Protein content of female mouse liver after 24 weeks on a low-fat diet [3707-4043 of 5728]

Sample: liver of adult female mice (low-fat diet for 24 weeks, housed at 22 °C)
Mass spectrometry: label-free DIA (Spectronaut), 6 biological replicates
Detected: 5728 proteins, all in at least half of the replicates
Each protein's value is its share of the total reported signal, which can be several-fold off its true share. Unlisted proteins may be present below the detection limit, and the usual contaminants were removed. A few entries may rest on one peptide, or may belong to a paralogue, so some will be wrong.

rank	gene	name	abundance (ppm)
3707	Glyr1	Cytokine-like nuclear factor N-PAC	6.7
3708	Ccdc43	Coiled-coil domain-containing protein 43	6.7
3709	Chchd6	MICOS complex subunit Mic25	6.7
3710	Acyp2	Acylphosphatase-2	6.7
3711	Dhodh	Dihydroorotate dehydrogenase (quinone), mitochondrial	6.6
3712	H2-Q7	H-2 class I histocompatibility antigen, Q7 alpha chain	6.6
3713	Aga	N(4)-(beta-N-acetylglucosaminyl)-L-asparaginase	6.6
3714	Mlst8	Target of rapamycin complex subunit LST8	6.6
3715	Twf2	Twinfilin-2	6.6
3716	Pde3b	cGMP-inhibited 3',5'-cyclic phosphodiesterase 3B	6.6
3717	Slc39a11	Zinc transporter ZIP11	6.6
3718	Ctdsp1	Carboxy-terminal domain RNA polymerase II polypeptide A small phosphatase 1	6.6
3719	Sumf2	Inactive C-alpha-formylglycine-generating enzyme 2	6.6
3720	Mrps22	Small ribosomal subunit protein mS22	6.6
3721	Gmfg	Glia maturation factor gamma	6.6
3722	Plpp1	Phospholipid phosphatase 1	6.6
3723	Mrpl1	Large ribosomal subunit protein uL1m	6.6
3724	Commd6	COMM domain-containing protein 6	6.6
3725	Mvk	Mevalonate kinase	6.6
3726	Dennd5b	DENN domain-containing protein 5B	6.6
3727	Fgf1	Fibroblast growth factor 1	6.6
3728	Mff	Mitochondrial fission factor	6.6
3729	Supt5h	Transcription elongation factor SPT5	6.6
3730	Gatb	Glutamyl-tRNA(Gln) amidotransferase subunit B, mitochondrial	6.6
3731	Nup133	Nuclear pore complex protein Nup133	6.6
3732	Dnajc2	DnaJ homolog subfamily C member 2	6.5
3733	Golph3l	Golgi phosphoprotein 3-like	6.5
3734	Mindy3	Ubiquitin carboxyl-terminal hydrolase MINDY-3	6.5
3735	Lrba	Lipopolysaccharide-responsive and beige-like anchor protein	6.5
3736	Inpp5b	Type II inositol 1,4,5-trisphosphate 5-phosphatase	6.5
3737	Cpsf3	Cleavage and polyadenylation specificity factor subunit 3	6.5
3738	Rfk	Riboflavin kinase	6.5
3739	Ppfibp2	Liprin-beta-2	6.5
3740	Rxra	Retinoic acid receptor RXR-alpha	6.5
3741	Rnps1	RNA-binding protein with serine-rich domain 1	6.5
3742	Ubxn6	UBX domain-containing protein 6	6.5
3743	Rars2	Probable arginine--tRNA ligase, mitochondrial	6.5
3744	Fcho2	F-BAR domain only protein 2	6.5
3745	Fnta	Protein farnesyltransferase/geranylgeranyltransferase type-1 subunit alpha	6.5
3746	Hlcs	Biotin--protein ligase	6.5
3747	Huwe1	E3 ubiquitin-protein ligase HUWE1	6.5
3748	Ercc2	General transcription and DNA repair factor IIH helicase subunit XPD	6.5
3749	Thop1	Thimet oligopeptidase	6.5
3750	Ehbp1	EH domain-binding protein 1	6.5
3751	Cst3	Cystatin-C	6.5
3752	Pml	Protein PML	6.5
3753	Ppm1f	Protein phosphatase 1F	6.4
3754	Elp1	Elongator complex protein 1	6.4
3755	Kif21a	Kinesin-like protein KIF21A	6.4
3756	Nup58	Nucleoporin p58/p45	6.4
3757	Ap5z1	AP-5 complex subunit zeta-1	6.4
3758	Fam120c	Constitutive coactivator of PPAR-gamma-like protein 2	6.4
3759	Abcf3	ATP-binding cassette sub-family F member 3	6.4
3760	Tsnax	Translin-associated protein X	6.4
3761	Rpa1	Replication protein A 70 kDa DNA-binding subunit	6.4
3762	Yif1b	Protein YIF1B	6.4
3763	Cradd	Death domain-containing protein CRADD	6.4
3764	Ank3	Ankyrin-3	6.4
3765	Lrrc40	Leucine-rich repeat-containing protein 40	6.4
3766	Osbpl9	Oxysterol-binding protein-related protein 9	6.4
3767	Hps6	BLOC-2 complex member HPS6	6.4
3768	Inf2	Inverted formin-2	6.4
3769	Strn3	Striatin-3	6.4
3770	C1qc	Complement C1q subcomponent subunit C	6.4
3771	Serpinf1	Pigment epithelium-derived factor	6.4
3772	Strip1	Striatin-interacting protein 1	6.4
3773	Chka	Choline kinase alpha	6.4
3774	Gpat4	Glycerol-3-phosphate acyltransferase 4	6.4
3775	Slc44a2	Choline transporter-like protein 2	6.4
3776	Nup43	Nucleoporin Nup43	6.4
3777	Acap2	Arf-GAP with coiled-coil, ANK repeat and PH domain-containing protein 2	6.3
3778	Oas1a	2'-5'-oligoadenylate synthase 1A	6.3
3779	Il1rap	Interleukin-1 receptor accessory protein	6.3
3780	Gbp1	Guanylate-binding protein 1	6.3
3781	Alox12	Polyunsaturated fatty acid lipoxygenase ALOX12	6.3
3782	Kpna2	Importin subunit alpha-1	6.3
3783	Clns1a	Methylosome subunit pICln	6.3
3784	Adgre1	Adhesion G protein-coupled receptor E1	6.3
3785	Gpatch2	G patch domain-containing protein 2	6.3
3786	Ank1	Ankyrin-1	6.3
3787	Mpi	Mannose-6-phosphate isomerase	6.3
3788	Nmt2	Glycylpeptide N-tetradecanoyltransferase 2	6.3
3789	Lsp1	Lymphocyte-specific protein 1	6.3
3790	Nup210	Nuclear pore membrane glycoprotein 210	6.3
3791	Ldlrap1	Low density lipoprotein receptor adapter protein 1	6.3
3792	Vrk1	Serine/threonine-protein kinase VRK1	6.3
3793	Irgq	Immunity-related GTPase family Q protein	6.3
3794	Sod3	Extracellular superoxide dismutase [Cu-Zn]	6.2
3795	Stab1	Stabilin-1	6.2
3796	Phykpl	5-phosphohydroxy-L-lysine phospho-lyase	6.2
3797	Dcaf7	DDB1- and CUL4-associated factor 7	6.2
3798	Nup35	Nucleoporin NUP35	6.2
3799	Nop2	28S rRNA (cytosine-C(5))-methyltransferase	6.2
3800	Nlrx1	NLR family member X1	6.2
3801	P04940	Ig kappa chain V-VI region NQ2-17.4.1	6.2
3802	Gigyf2	GRB10-interacting GYF protein 2	6.2
3803	Amot	Angiomotin	6.2
3804	Znf598	E3 ubiquitin-protein ligase ZNF598	6.2
3805	Exosc7	Exosome complex exonuclease RRP42	6.2
3806	Ncoa5	Nuclear receptor coactivator 5	6.2
3807	Htatsf1	17S U2 SnRNP complex component HTATSF1	6.2
3808	Trappc13	Trafficking protein particle complex subunit 13	6.2
3809	Sdsl	Serine dehydratase-like	6.2
3810	Vps13c	Intermembrane lipid transfer protein VPS13C	6.2
3811	Phldb2	Pleckstrin homology-like domain family B member 2	6.2
3812	Commd4	COMM domain-containing protein 4	6.2
3813	Actn2	Alpha-actinin-2	6.2
3814	Mbnl2	Muscleblind-like protein 2	6.2
3815	Hs1bp3	HCLS1-binding protein 3	6.2
3816	Zfr	Zinc finger RNA-binding protein	6.2
3817	Nt5c2	Cytosolic purine 5'-nucleotidase	6.2
3818	Acp2	Lysosomal acid phosphatase	6.2
3819	Fars2	Phenylalanine--tRNA ligase, mitochondrial	6.2
3820	Fundc2	FUN14 domain-containing protein 2	6.2
3821	Clec2d	C-type lectin domain family 2 member D	6.2
3822	Tymp	Thymidine phosphorylase	6.2
3823	Apcs	Serum amyloid P-component	6.1
3824	Mrpl33	Large ribosomal subunit protein bL33m	6.1
3825	Mfap1a/Mfap1b	Microfibrillar-associated protein 1A	6.1
3826	Entpd1	Ectonucleoside triphosphate diphosphohydrolase 1	6.1
3827	Poldip3	Polymerase delta-interacting protein 3	6.1
3828	Chil3	Chitinase-like protein 3	6.1
3829	Gatad2a	Transcriptional repressor p66 alpha	6.1
3830	Cmc2	COX assembly mitochondrial protein 2 homolog	6.1
3831	Myo15a	Unconventional myosin-XV	6.1
3832	Raet1d	Retinoic acid early-inducible protein 1-delta	6.1
3833	Timmdc1	Complex I assembly factor TIMMDC1, mitochondrial	6.1
3834	Elovl1	Very long chain fatty acid elongase 1	6.1
3835	Smchd1	Structural maintenance of chromosomes flexible hinge domain-containing protein 1	6.1
3836	Sox5	Transcription factor SOX-5	6.1
3837	Zc3h18	Zinc finger CCCH domain-containing protein 18	6.1
3838	Xrcc6	X-ray repair cross-complementing protein 6	6.1
3839	Armc10	Armadillo repeat-containing protein 10	6.1
3840	Tmed1	Transmembrane emp24 domain-containing protein 1	6.1
3841	Slc1a2	Excitatory amino acid transporter 2	6.1
3842	Vamp3	Vesicle-associated membrane protein 3	6.1
3843	Rock1	Rho-associated protein kinase 1	6.1
3844	Smarca5	SWI/SNF-related matrix-associated actin-dependent regulator of chromatin subfamily A member 5	6.1
3845	Smc3	Structural maintenance of chromosomes protein 3	6.1
3846	Ppig	Peptidyl-prolyl cis-trans isomerase G	6.1
3847	Cyp26a1	Cytochrome P450 26A1	6.1
3848	Sgpp1	Sphingosine-1-phosphate phosphatase 1	6.1
3849	Vta1	Vacuolar protein sorting-associated protein VTA1 homolog	6.1
3850	Nub1	NEDD8 ultimate buster 1	6
3851	Irak4	Interleukin-1 receptor-associated kinase 4	6
3852	Tifa	TRAF-interacting protein with FHA domain-containing protein A	6
3853	Srgap2	SLIT-ROBO Rho GTPase-activating protein 2	6
3854	Pygb	Glycogen phosphorylase, brain form	6
3855	Exoc8	Exocyst complex component 8	6
3856	Tbc1d22a	TBC1 domain family member 22A	6
3857	Gsk3b	Glycogen synthase kinase-3 beta	6
3858	Vma22	Vacuolar ATPase assembly protein VMA22	6
3859	Polb	DNA polymerase beta	6
3860	Fto	Alpha-ketoglutarate-dependent dioxygenase FTO	6
3861	Appl1	DCC-interacting protein 13-alpha	6
3862	Aars2	Alanine--tRNA ligase, mitochondrial	6
3863	Wwp1	NEDD4-like E3 ubiquitin-protein ligase WWP1	6
3864	Cwf19l2	CWF19-like protein 2	6
3865	Slc43a3	Equilibrative nucleobase transporter 1	6
3866	Ckap5	Cytoskeleton-associated protein 5	6
3867	Cdk5	Cyclin-dependent kinase 5	6
3868	Kgd4	Alpha-ketoglutarate dehydrogenase component 4	6
3869	Nherf2	Na(+)/H(+) exchange regulatory cofactor NHE-RF2	6
3870	Tcof1	Treacle protein	6
3871	Klhdc7a	Kelch domain-containing protein 7A	5.9
3872	Pdlim3	PDZ and LIM domain protein 3	5.9
3873	Rpl7l1	Large ribosomal subunit protein uL30-like 1	5.9
3874	Ero1b	ERO1-like protein beta	5.9
3875	Oma1	Metalloendopeptidase OMA1, mitochondrial	5.9
3876	Csnk1d	Casein kinase I isoform delta	5.9
3877	Casp7	Caspase-7	5.9
3878	Nrbf2	Nuclear receptor-binding factor 2	5.9
3879	Degs1	Sphingolipid delta(4)-desaturase DES1	5.9
3880	Ganc	Neutral alpha-glucosidase C	5.9
3881	Arrb1	Beta-arrestin-1	5.9
3882	Q9CRC3	UPF0235 protein C15orf40 homolog	5.9
3883	Prkca	Protein kinase C alpha type	5.9
3884	Slc35b2	Adenosine 3'-phospho 5'-phosphosulfate transporter 1	5.9
3885	Bag5	BAG family molecular chaperone regulator 5	5.9
3886	Llgl2	LLGL scribble cell polarity complex component 2	5.9
3887	Nadsyn1	Glutamine-dependent NAD(+) synthetase	5.9
3888	Ppcdc	Phosphopantothenoylcysteine decarboxylase	5.9
3889	Hnf1a	Hepatocyte nuclear factor 1-alpha	5.9
3890	Rbpms	RNA-binding protein with multiple splicing	5.9
3891	Ptpn23	Tyrosine-protein phosphatase non-receptor type 23	5.9
3892	Osbpl8	Oxysterol-binding protein-related protein 8	5.9
3893	Arhgap17	Rho GTPase-activating protein 17	5.9
3894	Rbm4	RNA-binding protein 4	5.9
3895	Rcn2	Reticulocalbin-2	5.9
3896	Vps33a	Vacuolar protein sorting-associated protein 33A	5.9
3897	Fhip2a	FHF complex subunit HOOK interacting protein 2A	5.9
3898	Guf1	Translation factor Guf1, mitochondrial	5.9
3899	Akr1c18	Aldo-keto reductase family 1 member C18	5.9
3900	Nckipsd	NCK-interacting protein with SH3 domain	5.9
3901	Polr2i	DNA-directed RNA polymerase II subunit RPB9	5.9
3902	Cgnl1	Cingulin-like protein 1	5.8
3903	Ppp6r3	Serine/threonine-protein phosphatase 6 regulatory subunit 3	5.8
3904	Mmp19	Matrix metalloproteinase-19	5.8
3905	Nup50	Nuclear pore complex protein Nup50	5.8
3906	Scyl2	SCY1-like protein 2	5.8
3907	Ptgis	Prostacyclin synthase	5.8
3908	Sdhaf4	Succinate dehydrogenase assembly factor 4, mitochondrial	5.8
3909	Lancl2	LanC-like protein 2	5.8
3910	Dhx36	ATP-dependent DNA/RNA helicase DHX36	5.8
3911	Arhgef10l	Rho guanine nucleotide exchange factor 10-like protein	5.8
3912	Ddx54	ATP-dependent RNA helicase DDX54	5.8
3913	Mif4gd	MIF4G domain-containing protein	5.8
3914	Dtnb	Dystrobrevin beta	5.8
3915	Nat9	Alpha/beta-tubulin-N-acetyltransferase 9	5.8
3916	Nudcd1	NudC domain-containing protein 1	5.8
3917	Parp14	Protein mono-ADP-ribosyltransferase PARP14	5.8
3918	Rps6ka1	Ribosomal protein S6 kinase alpha-1	5.8
3919	Iws1	Protein IWS1 homolog	5.8
3920	Mtif2	Translation initiation factor IF-2, mitochondrial	5.8
3921	Slc25a23	Mitochondrial adenyl nucleotide antiporter SLC25A23	5.8
3922	Chkb	Choline/ethanolamine kinase	5.7
3923	Lyst	Lysosomal-trafficking regulator	5.7
3924	Nfkb1	Nuclear factor NF-kappa-B p105 subunit	5.7
3925	Col3a1	Collagen alpha-1(III) chain	5.7
3926	Tanc1	Protein TANC1	5.7
3927	Tle5	TLE family member 5	5.7
3928	Taok3	Serine/threonine-protein kinase TAO3	5.7
3929	Gdap2	Ganglioside-induced differentiation-associated protein 2	5.7
3930	Nr3c2	Mineralocorticoid receptor	5.7
3931	Ptprk	Receptor-type tyrosine-protein phosphatase kappa	5.7
3932	Gpcpd1	Glycerophosphocholine phosphodiesterase GPCPD1	5.7
3933	Exosc2	Exosome complex component RRP4	5.7
3934	Exoc6	Exocyst complex component 6	5.7
3935	Cyp2j6	Cytochrome P450 2J6	5.7
3936	Lipt1	Lipoyl amidotransferase LIPT1, mitochondrial	5.7
3937	Hdgfl3	Hepatoma-derived growth factor-related protein 3	5.7
3938	Exoc6b	Exocyst complex component 6B	5.7
3939	Crbn	Protein cereblon	5.7
3940	Ap3s2	AP-3 complex subunit sigma-2	5.7
3941	Cdk11b	Cyclin-dependent kinase 11B	5.7
3942	Lsm14a	Protein LSM14 homolog A	5.7
3943	Rnf13	E3 ubiquitin-protein ligase RNF13	5.7
3944	Mrpl32	Large ribosomal subunit protein bL32m	5.7
3945	Adap2	Arf-GAP with dual PH domain-containing protein 2	5.6
3946	Mtif3	Translation initiation factor IF-3, mitochondrial	5.6
3947	Vps18	Vacuolar protein sorting-associated protein 18 homolog	5.6
3948	Phactr4	Phosphatase and actin regulator 4	5.6
3949	Safb2	Scaffold attachment factor B2	5.6
3950	Shc1	SHC-transforming protein 1	5.6
3951	Nmnat3	Nicotinamide/nicotinic acid mononucleotide adenylyltransferase 3	5.6
3952	Acsl3	Fatty acid CoA ligase Acsl3	5.6
3953	Isca1	Iron-sulfur cluster assembly 1 homolog, mitochondrial	5.6
3954	Pafah1b3	Platelet-activating factor acetylhydrolase IB subunit alpha1	5.6
3955	Slc30a7	Zinc transporter 7	5.6
3956	Sntb2	Beta-2-syntrophin	5.6
3957	Sppl2a	Signal peptide peptidase-like 2A	5.6
3958	Ubp1	Upstream-binding protein 1	5.6
3959	Smyd5	Protein-lysine N-trimethyltransferase SMYD5	5.6
3960	Fndc3b	Fibronectin type III domain-containing protein 3B	5.6
3961	Slc30a1	Proton-coupled zinc antiporter SLC30A1	5.6
3962	Mrpl42	Large ribosomal subunit protein mL42	5.6
3963	Bsdc1	BSD domain-containing protein 1	5.6
3964	Ppm1k	Protein phosphatase Mn(2+)-dependent 1K	5.6
3965	Rptor	Regulatory-associated protein of mTOR	5.6
3966	Csf1r	Macrophage colony-stimulating factor 1 receptor	5.6
3967	Erlec1	Endoplasmic reticulum lectin 1	5.6
3968	Rabl3	Rab-like protein 3	5.6
3969	Arhgef7	Rho guanine nucleotide exchange factor 7	5.6
3970	Lcn2	Neutrophil gelatinase-associated lipocalin	5.6
3971	Clip1	CAP-Gly domain-containing linker protein 1	5.5
3972	Fndc3a	Fibronectin type-III domain-containing protein 3A	5.5
3973	Arsa	Arylsulfatase A	5.5
3974	Uba6	Ubiquitin-like modifier-activating enzyme 6	5.5
3975	Nt5dc1	5'-nucleotidase domain-containing protein 1	5.5
3976	Ranbp9	Ran-binding protein 9	5.5
3977	Igsf11	Immunoglobulin superfamily member 11	5.5
3978	Smarcb1	SWI/SNF-related matrix-associated actin-dependent regulator of chromatin subfamily B member 1	5.5
3979	Pdcd2	Programmed cell death protein 2	5.5
3980	Hikeshi	Protein Hikeshi	5.5
3981	Ddx31	ATP-dependent DNA helicase DDX31	5.5
3982	Ago3	Protein argonaute-3	5.5
3983	Efr3a	Protein EFR3 homolog A	5.5
3984	Riok3	Serine/threonine-protein kinase RIO3	5.5
3985	Prpf38a	Pre-mRNA-splicing factor 38A	5.5
3986	Hbs1l	HBS1-like protein	5.5
3987	Cdc73	Parafibromin	5.5
3988	Vcpip1	Deubiquitinating protein VCPIP1	5.5
3989	Ppp1r12b	Protein phosphatase 1 regulatory subunit 12B	5.5
3990	Tubb1	Tubulin beta-1 chain	5.5
3991	Pgap1	GPI inositol-deacylase	5.5
3992	Myd88	Myeloid differentiation primary response protein MyD88	5.4
3993	Ik	Protein Red	5.4
3994	Pus10	tRNA pseudouridine synthase Pus10	5.4
3995	Gpr89	Golgi pH regulator	5.4
3996	Pik3r4	Phosphoinositide 3-kinase regulatory subunit 4	5.4
3997	Ubac1	Ubiquitin-associated domain-containing protein 1	5.4
3998	Exoc7	Exocyst complex component 7	5.4
3999	Raf1	RAF proto-oncogene serine/threonine-protein kinase	5.4
4000	Hgfac	Hepatocyte growth factor activator serine protease	5.4
4001	Trappc2l	Trafficking protein particle complex subunit 2-like protein	5.4
4002	Thy1	Thy-1 membrane glycoprotein	5.4
4003	F5	Coagulation factor V	5.4
4004	St3gal1	CMP-N-acetylneuraminate-beta-galactosamide-alpha-2,3-sialyltransferase 1	5.4
4005	Smoc1	SPARC-related modular calcium-binding protein 1	5.4
4006	Pard3	Partitioning defective 3 homolog	5.4
4007	Wiz	Protein Wiz	5.4
4008	Myo5a	Unconventional myosin-Va	5.4
4009	F13b	Coagulation factor XIII B chain	5.4
4010	Ncald	Neurocalcin-delta	5.4
4011	Rabgap1l	Rab GTPase-activating protein 1-like	5.4
4012	Fam241b	Protein FAM241B	5.4
4013	Renbp	N-acylglucosamine 2-epimerase	5.4
4014	Nemf	Ribosome quality control complex subunit NEMF	5.4
4015	Tacc2	Transforming acidic coiled-coil-containing protein 2	5.4
4016	Kif1c	Kinesin-like protein KIF1C	5.4
4017	Rpia	Ribose-5-phosphate isomerase	5.4
4018	Alas1	5-aminolevulinate synthase, non-specific, mitochondrial	5.4
4019	Lrrfip1	Leucine-rich repeat flightless-interacting protein 1	5.4
4020	Siae	Sialate O-acetylesterase	5.4
4021	Epb42	Protein 4.2	5.4
4022	St3gal4	CMP-N-acetylneuraminate-beta-galactosamide-alpha-2,3-sialyltransferase 4	5.4
4023	Baiap2	BAR/IMD domain-containing adapter protein 2	5.4
4024	Stk10	Serine/threonine-protein kinase 10	5.4
4025	Mbd2	Methyl-CpG-binding domain protein 2	5.4
4026	Washc4	WASH complex subunit 4	5.4
4027	Derpc	Decreased expression in renal and prostate cancer protein	5.3
4028	Slc47a1	Multidrug and toxin extrusion protein 1	5.3
4029	Thoc6	THO complex subunit 6 homolog	5.3
4030	Rab12	Ras-related protein Rab-12	5.3
4031	Inpp5d	Phosphatidylinositol 3,4,5-trisphosphate 5-phosphatase 1	5.3
4032	Washc5	WASH complex subunit 5	5.3
4033	Map7d1	MAP7 domain-containing protein 1	5.3
4034	Dpy19l1	Protein C-mannosyl-transferase DPY19L1	5.3
4035	Eif2ak2	Interferon-induced, double-stranded RNA-activated protein kinase	5.3
4036	Zfyve21	Zinc finger FYVE domain-containing protein 21	5.3
4037	Rusf1	RUS family member 1	5.3
4038	Cd59a	CD59A glycoprotein	5.3
4039	Lipe	Hormone-sensitive lipase	5.3
4040	Ciao3	Cytosolic iron-sulfur assembly component 3	5.3
4041	Yipf3	Protein YIPF3	5.3
4042	Ate1	Arginyl-tRNA--protein transferase 1	5.3
4043	Nubp2	Cytosolic Fe-S cluster assembly factor NUBP2	5.3